# UPK3BL1, Uroplakin-3b-like protein 1, Homo sapiens

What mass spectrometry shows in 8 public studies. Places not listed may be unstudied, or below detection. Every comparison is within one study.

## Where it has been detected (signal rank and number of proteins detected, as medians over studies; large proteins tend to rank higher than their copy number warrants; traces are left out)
• ocular surface; no. 410 of 1600 (1 study)
• tear fluid; no. 860 of 3000 (3 studies, 800 to 1200)
• urinary bladder; no. 1900 of 4600 (1 study)
• bronchial epithelial cells; no. 1800 of 3700 (1 study)

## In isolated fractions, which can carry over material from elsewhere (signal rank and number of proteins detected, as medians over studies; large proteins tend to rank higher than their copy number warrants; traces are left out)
• nasal epithelial cells, mucus; no. 550 of 4000 (1 study)

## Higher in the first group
• squamous cell carcinoma vs adenocarcinoma, in early-stage non-small cell lung cancer tumours: 2x (n=32)